Title: PP_0020, Uncharacterized protein in Pseudomonas putida [Q88RV9]

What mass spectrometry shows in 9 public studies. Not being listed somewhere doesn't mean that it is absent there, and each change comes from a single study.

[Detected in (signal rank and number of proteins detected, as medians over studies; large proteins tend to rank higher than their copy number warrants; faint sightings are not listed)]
- cultured cells | rank 1200 of 2100 (8 studies, middle half 1000 to 1200)

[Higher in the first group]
- Pseudomonas putida KT2440 CRISPRi strains engineered for isoprenol production | CRISPRi PP_0368+PP_0751+PP_0813 vs control strain | 2.2-fold (n=3)
- Pseudomonas putida KT2440 CRISPRi strains engineered for isoprenol production | CRISPRi PP_0368+PP_0812+PP_0814 vs control strain | 2.3-fold (n=3)
- Pseudomonas putida KT2440 CRISPRi strains engineered for isoprenol production | CRISPRi PP_0812+PP_0813+PP_0814 vs control strain | 1.8-fold (n=3)
- Pseudomonas putida KT2440 CRISPRi strains engineered for isoprenol production | CRISPRi PP_0812+PP_0813+PP_1317 vs control strain | 2.2-fold (n=3)
- Pseudomonas putida KT2440 CRISPRi strains engineered for isoprenol production | CRISPRi PP_0812+PP_0813+PP_4189 vs control strain | 2.4-fold (n=3)

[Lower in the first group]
- engineered Pseudomonas putida KT2440 strain grown in M9 minimal medium | L-malate added to D-alanine vs D-alanine alone | 1.9-fold (n=3)